**pdhB – Pyruvate dehydrogenase E1 component subunit beta in Staphylococcus aureus [A0A0H2XFH8]**

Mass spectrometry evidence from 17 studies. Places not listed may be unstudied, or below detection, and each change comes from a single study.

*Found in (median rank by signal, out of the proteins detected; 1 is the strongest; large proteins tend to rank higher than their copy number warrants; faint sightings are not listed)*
• cultured cells  #23 of 1200 (13 studies, middle half 10 to 42)

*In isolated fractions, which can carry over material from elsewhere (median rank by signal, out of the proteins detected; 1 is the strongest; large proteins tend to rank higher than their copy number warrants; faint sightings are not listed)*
• cultured cells, cell surface  #15 of 560 (1 study)
• cultured cells, cytoplasm  #29 of 730 (1 study)
• cultured cells, insoluble fraction  #41 of 600 (1 study)
• cultured cells, culture medium  #70 of 950 (2 studies, 64 to 77)

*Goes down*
• Staphylococcus aureus strain BPH2760 cultured cells | pooled human serum (2 h) vs RPMI 1640 medium (2 h) | 1.7x (n=6)
• secreted proteins from Staphylococcus aureus USA300 LAC cultures grown in TSB | 16 h vs 3 h of growth | 4.9x (n=4)

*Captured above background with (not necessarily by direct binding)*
• Staphylococcus aureus USA300 Lac (JE2) cells, UV-irradiated, biotin-clicked and streptavidin-enriched | 3 µM L15 probe vs DMSO | 3.5x (n=4)
• Staphylococcus aureus USA300 Lac (JE2) cells, UV-irradiated, biotin-clicked and streptavidin-enriched | 6 µM L15 probe vs DMSO | 4.9x (n=4)